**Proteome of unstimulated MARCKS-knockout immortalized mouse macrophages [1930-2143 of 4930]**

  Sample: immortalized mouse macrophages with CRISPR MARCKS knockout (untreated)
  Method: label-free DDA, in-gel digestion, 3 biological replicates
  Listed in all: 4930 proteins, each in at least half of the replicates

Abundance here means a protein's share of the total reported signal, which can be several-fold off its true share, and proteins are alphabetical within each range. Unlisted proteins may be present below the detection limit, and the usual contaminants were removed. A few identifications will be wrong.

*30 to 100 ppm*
Aarsd1 (Alanyl-tRNA editing protein Aarsd1); Abcb7 (Iron-sulfur clusters transporter ABCB7, mitochondrial); Abcf3 (ATP-binding cassette sub-family F member 3); Actr10 (Actin-related protein 10); Adpgk (ADP-dependent glucokinase); Adprs (ADP-ribosylhydrolase ARH3); Alcam (CD166 antigen); Aldh3b1 (Aldehyde dehydrogenase family 3 member B1); Anln (Anillin); Ap4m1 (AP-4 complex subunit mu-1); Apbb1ip (Amyloid beta A4 precursor protein-binding family B member 1-interacting protein); Arhgap10 (Rho GTPase-activating protein 10); Asrgl1 (Isoaspartyl peptidase/L-asparaginase); Atg5 (Autophagy protein 5); Atp13a1 (Endoplasmic reticulum transmembrane helix translocase); Atp1a3 (Sodium/potassium-transporting ATPase subunit alpha-3); Atp5f1e (ATP synthase F(1) complex subunit epsilon, mitochondrial); Atp5mk (ATP synthase F(0) complex subunit k, mitochondrial); Atrx (Transcriptional regulator ATRX); Atxn3 (Ataxin-3); Aurkb (Aurora kinase B); B2m (Beta-2-microglobulin); Bcas2 (Pre-mRNA-splicing factor SPF27).
Bcat1 (Branched-chain-amino-acid aminotransferase, cytosolic); Bola2 (BolA-like protein 2); Bphl (Serine hydrolase BPHL); Bri3bp (BRI3-binding protein); Casp8 (Caspase-8); Cdk2 (Cyclin-dependent kinase 2); Cdk9 (Cyclin-dependent kinase 9); Cep43 (Centrosomal protein 43); Chtop (Chromatin target of PRMT1 protein); Clpx (ATP-dependent clpX-like chaperone, mitochondrial); Cmas (N-acylneuraminate cytidylyltransferase); Col1a1 (Collagen alpha-1(I) chain); Commd2 (COMM domain-containing protein 2); Commd5 (COMM domain-containing protein 5); Cox6b1 (Cytochrome c oxidase subunit 6B1); Cpt2 (Carnitine O-palmitoyltransferase 2, mitochondrial); Crk (Adapter molecule crk); Cstf1 (Cleavage stimulation factor subunit 1); Dhdh (Trans-1,2-dihydrobenzene-1,2-diol dehydrogenase); Dhrs1 (Dehydrogenase/reductase SDR family member 1); Dhx30 (ATP-dependent RNA helicase DHX30); Dhx36 (ATP-dependent DNA/RNA helicase DHX36); Dynlrb1 (Dynein light chain roadblock-type 1).
Eef1e1 (Eukaryotic translation elongation factor 1 epsilon-1); Eif2b1 (Translation initiation factor eIF2B subunit alpha); Eif2b2 (Translation initiation factor eIF2B subunit beta); Eif4a2 (Eukaryotic initiation factor 4A-II); Eps15l1 (Epidermal growth factor receptor substrate 15-like 1); Etfdh (Electron transfer flavoprotein-ubiquinone oxidoreductase, mitochondrial); Exosc10 (Exosome complex component 10); Exosc4 (Exosome complex component RRP41); Exosc7 (Exosome complex exonuclease RRP42); Fbxo22 (F-box only protein 22); Fcgr2 (Low affinity immunoglobulin gamma Fc region receptor II); Fn1 (Fibronectin); Fnbp1 (Formin-binding protein 1); Fyb1 (FYN-binding protein 1); Galnt7 (N-acetylgalactosaminyltransferase 7); Gdi1 (Rab GDP dissociation inhibitor alpha); Gipc1 (PDZ domain-containing protein GIPC1); Gk (Glycerol kinase); Gla (Alpha-galactosidase A); Glg1 (Golgi apparatus protein 1); Gna13 (Guanine nucleotide-binding protein subunit alpha-13); Gnb1 (Guanine nucleotide-binding protein G(I)/G(S)/G(T) subunit beta-1); Gosr1 (Golgi SNAP receptor complex member 1).
Gstm5 (Glutathione S-transferase Mu 5); Gtf2f1 (General transcription factor IIF subunit 1); H6pd (GDH/6PGL endoplasmic bifunctional protein); Hdac2 (Histone deacetylase 2); Hgsnat (Heparan-alpha-glucosaminide N-acetyltransferase); Hmbs (Porphobilinogen deaminase); Hpgds (Hematopoietic prostaglandin D synthase); Hspa13 (Heat shock 70 kDa protein 13); Iba57 (Iron-sulfur cluster assembly factor IBA57, mitochondrial); Ik (Protein Red); Imp3 (U3 small nucleolar ribonucleoprotein protein IMP3); Irf2bp2 (Interferon regulatory factor 2-binding protein 2); Isoc1 (Isochorismatase domain-containing protein 1); Jak1 (Tyrosine-protein kinase JAK1); Kif2a (Kinesin-like protein KIF2A); Kif4 (Chromosome-associated kinesin KIF4); Klhdc4 (Kelch domain-containing protein 4); Lamtor2 (Ragulator complex protein LAMTOR2); Lamtor3 (Ragulator complex protein LAMTOR3); Las1l (Ribosomal biogenesis protein LAS1L); Lims1 (LIM and senescent cell antigen-like-containing domain protein 1); Lsm2 (U6 snRNA-associated Sm-like protein LSm2); Lsm6 (U6 snRNA-associated Sm-like protein LSm6).
Mad2l1 (Mitotic spindle assembly checkpoint protein MAD2A); Map4 (Microtubule-associated protein 4); Mat2b (Methionine adenosyltransferase 2 subunit beta); Mavs (Mitochondrial antiviral-signaling protein); Mccc1 (Methylcrotonoyl-CoA carboxylase subunit alpha, mitochondrial); Metap1 (Methionine aminopeptidase 1); Mettl16 (RNA N(6)-adenosine-methyltransferase METTL16); Mindy1 (Ubiquitin carboxyl-terminal hydrolase MINDY-1); Mms19 (MMS19 nucleotide excision repair protein homolog); Morf4l1 (Mortality factor 4-like protein 1); Mphosph10 (U3 small nucleolar ribonucleoprotein protein MPP10); Mrpl39 (Large ribosomal subunit protein mL39); Mrpl9 (Large ribosomal subunit protein bL9m); Mtx1 (Metaxin-1); Myo18a (Unconventional myosin-XVIIIa); Naga (Alpha-N-acetylgalactosaminidase); Napg (Gamma-soluble NSF attachment protein); Ncaph (Condensin complex subunit 2); Ndrg3 (Protein NDRG3); Ndufaf2 (NADH dehydrogenase [ubiquinone] 1 alpha subcomplex assembly factor 2); Ndufaf7 (Protein arginine methyltransferase NDUFAF7, mitochondrial); Ndufb5 (NADH dehydrogenase [ubiquinone] 1 beta subcomplex subunit 5, mitochondrial); Ndufs7 (NADH dehydrogenase [ubiquinone] iron-sulfur protein 7, mitochondrial).
Nfatc2 (Nuclear factor of activated T-cells, cytoplasmic 2); Noc2l (Nucleolar complex protein 2 homolog); Nol11 (Nucleolar protein 11); Nop53 (Ribosome biogenesis protein NOP53); Npepl1 (Probable aminopeptidase NPEPL1); Nsa2 (Ribosome biogenesis protein NSA2 homolog); Nubp2 (Cytosolic Fe-S cluster assembly factor NUBP2); Nudcd1 (NudC domain-containing protein 1); Nudcd2 (NudC domain-containing protein 2); Nup35 (Nucleoporin NUP35); Nup88 (Nuclear pore complex protein Nup88); Oas3 (2'-5'-oligoadenylate synthase 3); Ociad1 (OCIA domain-containing protein 1); Orc1 (Origin recognition complex subunit 1); Osbp (Oxysterol-binding protein 1); Papola (Poly(A) polymerase alpha); Pbk (Lymphokine-activated killer T-cell-originated protein kinase); Pcca (Propionyl-CoA carboxylase alpha chain, mitochondrial); Pcm1 (Pericentriolar material 1 protein); Pdap1 (28 kDa heat- and acid-stable phosphoprotein); Pdcd5 (Programmed cell death protein 5); Pfdn2 (Prefoldin subunit 2); Pfdn5 (Prefoldin subunit 5).
Pfkm (ATP-dependent 6-phosphofructokinase, muscle type); Pip4k2a (Phosphatidylinositol 5-phosphate 4-kinase type-2 alpha); Plod1 (Procollagen-lysine,2-oxoglutarate 5-dioxygenase 1); Plod3 (Multifunctional procollagen lysine hydroxylase and glycosyltransferase LH3); Pold2 (DNA polymerase delta subunit 2); Polr1c (DNA-directed RNA polymerases I and III subunit RPAC1); Ppif (Peptidyl-prolyl cis-trans isomerase F, mitochondrial); Ppih (Peptidyl-prolyl cis-trans isomerase H); Prim1 (DNA primase small subunit); Psmb10 (Proteasome subunit beta type-10); Psmf1 (Proteasome inhibitor PI31 subunit); Psmg2 (Proteasome assembly chaperone 2); Psmg3 (Proteasome assembly chaperone 3); Psmg4 (Proteasome assembly chaperone 4); Pwp1 (Periodic tryptophan protein 1 homolog); Rad23a (UV excision repair protein RAD23 homolog A); Rae1 (mRNA export factor); Rap1a (Ras-related protein Rap-1A); Rassf4 (Ras association domain-containing protein 4); Rcl1 (RNA 3'-terminal phosphate cyclase-like protein); Rexo2 (Oligoribonuclease, mitochondrial); Rfc1 (Replication factor C subunit 1); Rnaseh2a (Ribonuclease H2 subunit A).
Rpia (Ribose-5-phosphate isomerase); Rps27l (Small ribosomal subunit protein eS27-like); Rrp1b (Ribosomal RNA processing protein 1 homolog B); Sacm1l (Phosphatidylinositol-3-phosphatase SAC1); Sap18 (Histone deacetylase complex subunit SAP18); Sart1 (U4/U6.U5 tri-snRNP-associated protein 1); Sco2 (Protein SCO2 homolog, mitochondrial); Scrib (Protein scribble homolog); Selenoh (Selenoprotein H); Sf3a2 (Splicing factor 3A subunit 2); Shq1 (Protein SHQ1 homolog); Skap2 (Src kinase-associated phosphoprotein 2); Slc1a5 (Neutral amino acid transporter B(0)); Slc25a10 (Mitochondrial dicarboxylate carrier); Snx30 (Sorting nexin-30); Sptlc2 (Serine palmitoyltransferase 2); Srp9 (Signal recognition particle 9 kDa protein); Ssbp1 (Single-stranded DNA-binding protein, mitochondrial); Stk10 (Serine/threonine-protein kinase 10); Stx12 (Syntaxin-12); Syap1 (Synapse-associated protein 1); Syne3 (Nesprin-3); Tbl2 (Transducin beta-like protein 2).
Tbrg4 (FAST kinase domain-containing protein 4); Tes (Testin); Tex10 (Testis-expressed protein 10); Tfip11 (Tuftelin-interacting protein 11); Thada (tRNA (32-2'-O)-methyltransferase regulator THADA); Thbs1 (Thrombospondin-1); Thumpd3 (tRNA (guanine(6)-N(2))-methyltransferase THUMP3); Tigar (Fructose-2,6-bisphosphatase TIGAR); Tmed4 (Transmembrane emp24 domain-containing protein 4); Tmx3 (Protein disulfide-isomerase TMX3); Trappc4 (Trafficking protein particle complex subunit 4); Trmt112 (Multifunctional methyltransferase subunit TRM112-like protein); Tsfm (Elongation factor Ts, mitochondrial); Ttc27 (Tetratricopeptide repeat protein 27); Txndc12 (Thioredoxin domain-containing protein 12); Txndc17 (Thioredoxin domain-containing protein 17); Usp19 (Ubiquitin carboxyl-terminal hydrolase 19); Vac14 (Protein VAC14 homolog); Vcpip1 (Deubiquitinating protein VCPIP1); Vps52 (Vacuolar protein sorting-associated protein 52 homolog); Vps53 (Vacuolar protein sorting-associated protein 53 homolog); Vti1b (Vesicle transport through interaction with t-SNAREs homolog 1B); Wasf2 (Actin-binding protein WASF2).
Wbp11 (WW domain-binding protein 11); Wdfy2 (WD repeat and FYVE domain-containing protein 2); Wnk1 (Serine/threonine-protein kinase WNK1); Xrcc4 (DNA repair protein XRCC4); Znhit2 (Zinc finger HIT domain-containing protein 2); Zpr1 (Zinc finger protein ZPR1); Zw10 (Centromere/kinetochore protein zw10 homolog).